== Bordetella pertussis trpA, Tryptophan synthase alpha chain ==

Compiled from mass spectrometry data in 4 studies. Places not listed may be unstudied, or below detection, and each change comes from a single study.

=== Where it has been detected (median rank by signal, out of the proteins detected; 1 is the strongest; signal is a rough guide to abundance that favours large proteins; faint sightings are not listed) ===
• cultured cells — #290 of 1500 (4 studies, 150 to 490)

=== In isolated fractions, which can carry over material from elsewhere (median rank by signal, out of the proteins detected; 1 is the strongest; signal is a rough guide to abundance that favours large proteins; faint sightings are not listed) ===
• cultured cells, culture medium — #210 of 710 (1 study)

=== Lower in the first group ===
• Bordetella pertussis Tohama I cultured in Steiner-Scholte medium | hfq deletion vs wild type, both in iron-depleted medium | 1.8× (n=4)